== Oryza sativa Os12g0632700, Malate dehydrogenase, glyoxysomal ==

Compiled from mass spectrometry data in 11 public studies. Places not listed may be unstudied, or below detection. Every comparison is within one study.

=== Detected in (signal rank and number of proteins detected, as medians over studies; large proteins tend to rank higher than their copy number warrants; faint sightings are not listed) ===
seed  no. 440 of 6000 (1 study)
cultured cells  no. 470 of 1900 (1 study)
leaf  no. 950 of 6800 (6 studies, 540 to 4000)
leaf (Oryza sativa with Magnaporthe oryzae)  no. 700 of 2300 (1 study)
anther  no. 750 of 1700 (1 study)
shoot  no. 1300 of 4300 (1 study)
shoot (Oryza sativa with Rhizoctonia solani)  no. 1400 of 4300 (1 study)
seedling  no. 1600 of 4200 (1 study)

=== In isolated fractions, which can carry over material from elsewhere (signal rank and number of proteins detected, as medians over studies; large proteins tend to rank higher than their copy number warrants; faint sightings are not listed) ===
mature grain, starch granules  no. 330 of 1200 (1 study)

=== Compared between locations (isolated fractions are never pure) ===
seed vs leaf [Oryza sativa]: 1.6x higher (n=3)